Title: SOD3 (Superoxide dismutase), Bos taurus

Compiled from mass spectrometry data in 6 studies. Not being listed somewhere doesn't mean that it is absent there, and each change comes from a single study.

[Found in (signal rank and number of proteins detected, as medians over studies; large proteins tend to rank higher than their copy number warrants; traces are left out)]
• embryo; rank 310 of 1700 (1 study)
• corpus luteum; rank 820 of 1700 (1 study)
• rumen epithelium; rank 1200 of 3000 (1 study)
• arcuate nucleus; rank 1600 of 4300 (1 study)
• kidney; rank 2000 of 5200 (1 study)

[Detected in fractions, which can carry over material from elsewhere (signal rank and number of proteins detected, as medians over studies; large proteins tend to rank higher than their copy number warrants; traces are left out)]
• articular cartilage, culture medium; rank 100 of 470 (1 study)

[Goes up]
• estrous cycle day 8-12 vs day 5-7 — corpus luteum of German Fleckvieh dairy cows — 2x (n=8)

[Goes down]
• TNFα/IL-6/sIL-6R cytokines vs untreated — culture medium of knee articular cartilage explants from 1-2-week-old calves — 3x (n=3)
• injury plus cytokines vs untreated — culture medium of knee articular cartilage explants from 1-2-week-old calves — 1.9x (n=3)
• blastocyst vs 8-12 cell stage — pools of 4 in vivo-developed embryos from Holstein donor cows — quantified only in 8-12 cell (n=4)